**Glycylphenylalanine**

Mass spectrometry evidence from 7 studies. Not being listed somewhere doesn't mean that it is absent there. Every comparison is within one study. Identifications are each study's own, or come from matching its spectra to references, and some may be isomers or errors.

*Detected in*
- fruit (Eriobotrya japonica) [1 study]
- fibroblasts (Homo sapiens) [1 study]
- esophagus (Homo sapiens) [1 study]
- liver (Macaca fascicularis) [1 study]
- hepatic portal vein serum (Macaca fascicularis) [1 study]
- skeletal muscle (Mus musculus) [1 study]
- soft tissue sarcoma (Mus musculus) [1 study]
- bone marrow-derived macrophages (Mus musculus) [1 study]

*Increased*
- fruit of apricot cultivar Chuanzhihong stored at 25 °C; 8 days vs 0 days of storage, water control: 2.7x (n=3)